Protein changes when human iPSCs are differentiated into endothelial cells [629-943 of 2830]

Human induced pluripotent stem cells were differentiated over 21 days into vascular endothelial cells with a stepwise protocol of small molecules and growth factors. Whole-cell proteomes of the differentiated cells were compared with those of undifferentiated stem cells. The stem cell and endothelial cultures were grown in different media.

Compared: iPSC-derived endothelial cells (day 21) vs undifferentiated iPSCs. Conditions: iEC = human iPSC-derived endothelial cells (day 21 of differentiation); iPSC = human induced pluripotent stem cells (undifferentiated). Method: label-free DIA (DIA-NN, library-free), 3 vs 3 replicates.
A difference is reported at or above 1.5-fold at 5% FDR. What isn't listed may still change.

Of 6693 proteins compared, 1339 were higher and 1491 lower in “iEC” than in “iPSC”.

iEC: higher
symbol,accession,factor,consistent replicates,q
CSGALNACT2,Q8N6G5,9x,3/3,0.0007
SH3KBP1,Q96B97,8.9x,3/3,0.01
TES,Q9UGI8,8.9x,3/3,0.0003
STX12,Q86Y82,8.9x,3/3,0.0001
NIPSNAP3A,Q9UFN0,8.9x,3/3,0.0004
MAN1A1,P33908,8.8x,3/3,0.001
LDLR,P01130,8.8x,3/3,0.002
TMEM87B,Q96K49,8.7x,3/3,0.008
THAP4,Q8WY91,8.6x,2/2,0.008
CPPED1,Q9BRF8,8.5x,3/3,0.0006
ERRFI1,Q9UJM3,8.5x,3/3,0.009
Q6ZSR9,Q6ZSR9,8.5x,3/3,0.0002
TRAM2,Q15035,8.5x,3/3,0.0008
FBN1,P35555,8.5x,3/3,0.005
CYB5R1,Q9UHQ9,8.4x,3/3,0.0007
OPHN1,O60890,8.4x,3/3,0.002
CCDC50,Q8IVM0,8.4x,3/3,0.001
PACS1,Q6VY07,8.3x,3/3,0.001
LRP10,Q7Z4F1,8.2x,3/3,0.005
FYN,P06241,8.2x,3/3,0.006
PPM1F,P49593,8.2x,3/3,0.0002
DVL3,Q92997,8.2x,2/2,0.01
DPP8,Q6V1X1,8.2x,3/3,0.02
KANK2,Q63ZY3,8.2x,3/3,0.0004
CDC42EP3,Q9UKI2,8.2x,3/3,0.003
JAK1,P23458,8.1x,3/3,0.002
H6PD,O95479,8.1x,3/3,0.0006
GIMAP8,Q8ND71,8.1x,3/3,0.01
EHD4,Q9H223,8x,3/3,0.0004
PIEZO1,Q92508,8x,3/3,0.0008
CAP2,P40123,8x,3/3,0.002
FHL3,Q13643,8x,3/3,0.001
OXSM,Q9NWU1,7.9x,3/3,0.001
TBC1D8B,Q0IIM8,7.9x,3/3,0.005
C2CD2L,O14523,7.9x,3/3,0.002
MTRES1,Q9P0P8,7.9x,3/3,0.01
MYL9,P24844,7.9x,3/3,0.002
NIBAN2,Q96TA1,7.9x,3/3,0.0003
ELOVL1,Q9BW60,7.8x,3/3,0.0002
FBLIM1,Q8WUP2,7.8x,3/3,0.0002
RPS6KA4,O75676,7.7x,3/3,0.003
SNCA,P37840,7.7x,3/3,0.001
LASP1,Q14847,7.7x,3/3,0.001
PLEC,Q15149,7.7x,3/3,0.0001
MAPRE3,Q9UPY8,7.7x,3/3,0.002
SGSH,P51688,7.6x,3/3,0.002
FITM2,Q8N6M3,7.6x,3/3,0.0006
SUN2,Q9UH99,7.6x,3/3,0.0003
PRKAA1,Q13131,7.6x,3/3,0.0006
TSC22D4,Q9Y3Q8,7.5x,3/3,0.03
KDELR2,P33947,7.5x,3/3,0.0001
CKAP4,Q07065,7.5x,3/3,0.0001
FRMD4A,Q9P2Q2,7.4x,3/3,0.0004
COLGALT1,Q8NBJ5,7.4x,3/3,0.0002
SIAE,Q9HAT2,7.4x,3/3,0.003
LIG4,P49917,7.4x,3/3,0.01
CAMK2D,Q13557,7.4x,3/3,0.0002
EHD1,Q9H4M9,7.4x,3/3,0.0002
TCIRG1,Q13488,7.3x,3/3,0.0006
RALB,P11234,7.3x,3/3,0.003
RSU1,Q15404,7.3x,3/3,0.0002
LPGAT1,Q92604,7.2x,3/3,0.0009
B4GALT1,P15291,7.2x,3/3,0.0003
PPIC,P45877,7.2x,3/3,0.0001
COL1A2,P08123,7.2x,3/3,0.001
SPR,P35270,7.1x,3/3,0.0009
UAP1,Q16222,7.1x,3/3,0.003
BORCS5,Q969J3,7.1x,3/3,0.005
BAG3,O95817,7.1x,3/3,0.0009
IAH1,Q2TAA2,7x,3/3,0.02
DGKH,Q86XP1,7x,3/3,0.02
ABHD14B,Q96IU4,7x,3/3,0.006
DYSF,O75923,7x,3/3,0.003
APOOL,Q6UXV4,6.9x,3/3,0.0004
SLC35C1,Q96A29,6.9x,3/3,0.001
PRKG1,Q13976,6.8x,3/3,0.01
SIRT2,Q8IXJ6,6.8x,3/3,0.0008
MAP4,P27816,6.8x,3/3,0.0009
PPFIBP1,Q86W92,6.7x,3/3,0.0002
MMP14,P50281,6.7x,3/3,0.0002
PPP1R18,Q6NYC8,6.7x,3/3,0.0002
SLC12A4,Q9UP95,6.7x,3/3,0.0003
LPP,Q93052,6.7x,3/3,0.0004
S100A16,Q96FQ6,6.7x,3/3,0.004
COPG1,Q9Y678,6.7x,3/3,0.0004
MYL6,P60660,6.7x,3/3,0.0003
MOB3A,Q96BX8,6.6x,3/3,0.002
VAMP3,Q15836,6.6x,3/3,0.0002
GALE,Q14376,6.6x,3/3,0.001
CALU,O43852,6.6x,3/3,0.0002
GALNT6,Q8NCL4,6.6x,3/3,0.004
GPSM1,Q86YR5,6.5x,3/3,0.01
OSTF1,Q92882,6.5x,3/3,0.001
FCHSD1,Q86WN1,6.5x,3/3,0.002
GSDME,O60443,6.5x,3/3,0.002
ZNF362,Q5T0B9,6.5x,2/2,0.01
SLC38A10,Q9HBR0,6.5x,3/3,0.0008
NES,P48681,6.5x,3/3,0.004
RGS19,P49795,6.5x,3/3,0.003
P3H3,Q8IVL6,6.5x,3/3,0.0003
SLC16A3,O15427,6.4x,3/3,0.02
GSTK1,Q9Y2Q3,6.4x,3/3,0.001
ACTN1,P12814,6.3x,3/3,0.0001
EPS8,Q12929,6.3x,3/3,0.003
RAB31,Q13636,6.3x,3/3,0.0004
ABCA1,O95477,6.3x,3/3,0.0006
LOXL2,Q9Y4K0,6.3x,3/3,0.0005
ASAP2,O43150,6.3x,3/3,0.01
SH3BGRL3,Q9H299,6.3x,3/3,0.009
FOXC2,Q99958,6.3x,3/3,0.009
TMEM109,Q9BVC6,6.3x,3/3,0.001
SRR,Q9GZT4,6.2x,3/3,0.004
NUDT4B/NUDT4,A0A024RBG1,6.2x,3/3,0.006
SVIL,O95425,6.2x,3/3,0.0006
MYO1C,O00159,6.2x,3/3,0.0006
UACA,Q9BZF9,6.2x,3/3,0.0005
GPX7,Q96SL4,6.2x,3/3,0.0007
GAS2L1,Q99501,6.2x,3/3,0.01
GSN,P06396,6.1x,3/3,0.0006
RRAS,P10301,6.1x,3/3,0.0006
ITGAV,P06756,6.1x,3/3,0.0003
ARL6IP5,O75915,6.1x,3/3,0.0009
CTBS,Q01459,6.1x,3/3,0.02
SLC25A20,O43772,6.1x,3/3,0.0006

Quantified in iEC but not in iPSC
symbol,protein id,replicates detected
CPEB2,Q7Z5Q1,3/3
SELENOM,Q8WWX9,3/3
OSMR,Q99650,3/3
CD68,P34810,3/3

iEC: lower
gene,accession,factor,consistent replicates,q
RBPJ,Q06330,7.1x,3/3,0.0003
RACGAP1,Q9H0H5,7.1x,2/2,0.001
TEAD4,Q15561,7.1x,2/2,0.02
LGALS3BP,Q08380,7.1x,3/3,0.002
SMARCA5,O60264,7.1x,3/3,0.0003
CMSS1,Q9BQ75,7x,3/3,0.001
TMEM97,Q5BJF2,7x,3/3,0.0002
H1-5,P16401,7x,3/3,0.0001
SMARCC1,Q92922,6.9x,3/3,0.0002
PDS5B,Q9NTI5,6.9x,3/3,0.0003
AGTPBP1,Q9UPW5,6.9x,3/3,0.0003
SMARCA4,P51532,6.9x,3/3,0.0002
SAP30,O75446,6.8x,3/3,0.0003
CBX5,P45973,6.8x,3/3,0.0002
TMEM14B,Q9NUH8,6.8x,3/3,0.002
LIG1,P18858,6.8x,3/3,0.0004
UTP20,O75691,6.8x,3/3,0.0003
BCOR,Q6W2J9,6.8x,2/2,0.002
PHF3,Q92576,6.7x,3/3,0.0009
PKP4,Q99569,6.7x,2/2,0.004
BRWD3,Q6RI45,6.6x,2/2,0.002
RPS19BP1,Q86WX3,6.6x,3/3,0.001
RPS6KA1,Q15418,6.6x,2/2,0.003
DNASE2,O00115,6.6x,3/3,0.004
EHMT1,Q9H9B1,6.6x,3/3,0.0005
PMS1,P54277,6.5x,3/3,0.002
DHCR24,Q15392,6.5x,3/3,0.0007
STRBP,Q96SI9,6.5x,3/3,0.0005
BAZ2A,Q9UIF9,6.5x,3/3,0.0005
ORC3,Q9UBD5,6.5x,3/3,0.0005
ARID2,Q68CP9,6.4x,3/3,0.0004
SRBD1,Q8N5C6,6.4x,3/3,0.0006
RNASEH2A,O75792,6.4x,2/2,0.01
TRAF4,Q9BUZ4,6.4x,3/3,0.005
TOP3A,Q13472,6.4x,2/2,0.003
ATAD2,Q6PL18,6.4x,2/2,0.004
RFC3,P40938,6.3x,3/3,0.0004
GDAP1,Q8TB36,6.3x,3/3,0.003
RFC2,P35250,6.3x,3/3,0.0003
TCF20,Q9UGU0,6.3x,3/3,0.0009
NASP,P49321,6.3x,3/3,0.0003
SLC39A14,Q15043,6.3x,3/3,0.004
ROR1,Q01973,6.3x,3/3,0.002
RFC4,P35249,6.3x,3/3,0.0002
STK35,Q8TDR2,6.3x,2/2,0.003
DEK,P35659,6.3x,3/3,0.0002
CPVL,Q9H3G5,6.3x,3/3,0.003
DHFR,P00374,6.2x,2/2,0.001
HMGB2,P26583,6.2x,3/3,0.0006
ATAD2B,Q9ULI0,6.2x,3/3,0.002
PBRM1,Q86U86,6.2x,3/3,0.0004
GYG2,O15488,6.2x,2/2,0.009
CHD7,Q9P2D1,6.2x,3/3,0.0006
H1-3,P16402,6.2x,3/3,0.002
SLC38A1,Q9H2H9,6.2x,3/3,0.04
PARP2,Q9UGN5,6.1x,3/3,0.0003
KNOP1,Q1ED39,6.1x,3/3,0.002
GLA,P06280,6.1x,3/3,0.0008
CCDC71L,Q8N9Z2,6.1x,3/3,0.02
BUD13,Q9BRD0,6x,3/3,0.003
GTF2I,P78347,6x,3/3,0.0001
TP53I11,O14683,6x,2/2,0.02
FDFT1,P37268,6x,3/3,0.0006
AURKA,O14965,6x,3/3,0.001
USP28,Q96RU2,6x,3/3,0.002
FABP3,P05413,6x,2/2,0.04
SYNE2,Q8WXH0,5.9x,3/3,0.0005
MAD2L1,Q13257,5.9x,3/3,0.003
PHF10,Q8WUB8,5.9x,3/3,0.001
NAV2,Q8IVL1,5.9x,2/2,0.007
CELF2,O95319,5.9x,3/3,0.01
POLD3,Q15054,5.9x,3/3,0.001
H1-4/H1-3/H1-2,P10412,5.9x,3/3,0.0002
RAD21,O60216,5.9x,3/3,0.0004
AKAP17A,Q02040,5.9x,3/3,0.0006
NIPBL,Q6KC79,5.9x,3/3,0.0006
TMPO,P42166,5.9x,3/3,0.0008
DNAJB5,O75953,5.9x,2/2,0.02
PAXIP1,Q6ZW49,5.8x,3/3,0.002
TK1,P04183,5.8x,2/2,0.009
H3-7,Q5TEC6,5.8x,3/3,0.0004
ZMYM1,Q5SVZ6,5.7x,3/3,0.001
RFX3,P48380,5.7x,2/2,0.004
H2AC21,Q8IUE6,5.7x,3/3,0.0002
KAT5,Q92993,5.7x,3/3,0.003
GCSH,P23434,5.7x,3/3,0.001
PPHLN1,Q8NEY8,5.7x,3/3,0.0008
POU2F1,P14859,5.7x,2/2,0.004
ORC5,O43913,5.7x,3/3,0.0005
ARID1A,O14497,5.6x,3/3,0.0006
KIF14,Q15058,5.6x,2/2,0.002
MGA,Q8IWI9,5.6x,3/3,0.002
ADNP2,Q6IQ32,5.6x,2/2,0.04
DDX10,Q13206,5.6x,3/3,0.0007
PAN2,Q504Q3,5.6x,2/2,0.01
USP36,Q9P275,5.5x,3/3,0.002
KDM1A,O60341,5.5x,3/3,0.0002
PPT1,P50897,5.5x,3/3,0.001
ORC4,O43929,5.5x,3/3,0.0005
PHF12,Q96QT6,5.5x,3/3,0.005
DDX18,Q9NVP1,5.5x,3/3,0.0005
ITGA6,P23229,5.5x,3/3,0.005
PDK1,Q15118,5.5x,3/3,0.003
TEPSIN,Q96N21,5.5x,2/2,0.02
PLCG2,P16885,5.4x,2/2,0.02
LIN7A/LIN7C,O14910,5.4x,3/3,0.002
ZNF280D,Q6N043,5.4x,3/3,0.004
ZMYM4,Q5VZL5,5.4x,3/3,0.0007
NUDT10/NUDT11,Q8NFP7,5.4x,2/2,0.01
ESF1,Q9H501,5.4x,3/3,0.0005
DDX47,Q9H0S4,5.4x,3/3,0.0003
TMEM131L,A2VDJ0,5.4x,2/2,0.008
DHX33,Q9H6R0,5.4x,3/3,0.001
SCAI,Q8N9R8,5.4x,3/3,0.002
NSD3,Q9BZ95,5.4x,3/3,0.002
GTF3C1,Q12789,5.4x,3/3,0.0005
DUT,P33316,5.4x,3/3,0.0007
GM2A,P17900,5.3x,3/3,0.005
SIN3A,Q96ST3,5.3x,3/3,0.0005
CHD9/CHD8/CHD7,Q3L8U1,5.3x,3/3,0.006
ZWILCH,Q9H900,5.3x,3/3,0.01
FAM133B,Q5BKY9,5.3x,3/3,0.004
RFC5,P40937,5.3x,3/3,0.0003
ZNF644,Q9H582,5.3x,2/2,0.01

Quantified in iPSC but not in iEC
symbol,accession,replicates detected
CENPI,Q92674,3/3
CTTNBP2,Q8WZ74,3/3
EXO1,Q9UQ84,3/3
KLHDC7A,Q5VTJ3,3/3
FAM76A,Q8TAV0,3/3
CRIPTO,P13385,3/3
AJUBA,Q96IF1,3/3
HJURP,Q8NCD3,3/3
PLCL2,Q9UPR0,3/3
ZNF623,O75123,3/3
ESCO1,Q5FWF5,3/3
MOB3B,Q86TA1,3/3
ZNF384,Q8TF68,3/3
RAB20,Q9NX57,3/3
CDK15,Q96Q40,3/3
MLLT10,P55197,3/3
BNC1/BNC2,Q01954,3/3
FAM193A,P78312,3/3
DDR1,Q08345,3/3
RAD51B,O15315,3/3
RAD51D,O75771,3/3
GHDC,Q8N2G8,3/3
BEND4,Q6ZU67,3/3
RAP1GAP2,Q684P5,3/3
NR2C1,P13056,3/3
GNAZ,P19086,3/3
DEAF1,O75398,3/3
FANCA,O15360,3/3
GRPEL2,Q8TAA5,3/3
CCNB2,O95067,3/3
B3GALT5,Q9Y2C3,3/3
KAT6B,Q8WYB5,3/3
NET1,Q7Z628,3/3
FBN3,Q75N90,3/3
ZNF496,Q96IT1,3/3
NINL,Q9Y2I6,3/3
DPP6,P42658,3/3
TAF1A,Q15573,3/3
WNK2,Q9Y3S1,3/3
ZBTB3,Q9H5J0,3/3
SLC5A3,P53794,3/3
CEP78,Q5JTW2,3/3
FANCL,Q9NW38,3/3
IFT70A,Q86WT1,3/3
ZCCHC4,Q9H5U6,3/3
ICE1,Q9Y2F5,3/3
FAM234B,A2RU67,3/3
EEPD1,Q7L9B9,3/3
TADA3,O75528,3/3
FOXB1,Q99853,3/3
ESCO2,Q56NI9,3/3
LIAS,O43766,3/3
ZNF518A,Q6AHZ1,3/3
MED18,Q9BUE0,3/3
ZKSCAN8,Q15776,3/3
CDK18,Q07002,3/3
PLEKHG4B,Q96PX9,3/3
SERPING1,P05155,3/3
KLRG2,A4D1S0,3/3
TSTD1,Q8NFU3,3/3
C1orf43,Q9BWL3,3/3
SATB1/SATB2,Q01826,3/3
PXYLP1,Q8TE99,3/3